== BP2714 (Lipoprotein), Bordetella pertussis [Q7VVF5] ==

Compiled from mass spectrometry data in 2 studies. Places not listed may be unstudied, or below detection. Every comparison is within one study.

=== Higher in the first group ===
Bordetella pertussis Tohama I cultured in Steiner-Scholte medium | iron-depleted vs iron-replete medium, wild type | quantified only in WT iron-depleted (n=4)
Bordetella pertussis Tohama I cells grown in Stainer-Scholte medium | RisR (BP3222) deletion vs wild type, both under virulent non-modulating conditions | 2.6-fold (n=5)

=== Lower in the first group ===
Bordetella pertussis Tohama I cultured in Steiner-Scholte medium | hfq deletion vs wild type, both in iron-depleted medium | quantified only in WT iron-depleted (n=4)